Caenorhabditis elegans ddo-1, D-aspartate oxidase 1

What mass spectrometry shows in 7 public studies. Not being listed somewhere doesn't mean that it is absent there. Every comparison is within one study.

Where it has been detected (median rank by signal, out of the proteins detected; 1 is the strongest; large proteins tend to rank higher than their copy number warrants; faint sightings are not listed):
  young adult — no. 2600 of 5400 (1 study)
  whole body — no. 3100 of 5300 (3 studies, 2700 to 3800)
  whole organism — no. 3100 of 4900 (3 studies, 2000 to 3600)

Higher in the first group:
  young adult Caenorhabditis elegans worms | vhl-1(ok161) mutant vs wild type | 3.5× (n=3)

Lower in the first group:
  whole 4-day-old adult Caenorhabditis elegans EG1285 unc-47p::GFP GABAergic reporter worms | 200 µg/mL silica nanoparticles vs water mock control | 1.8× (n=6)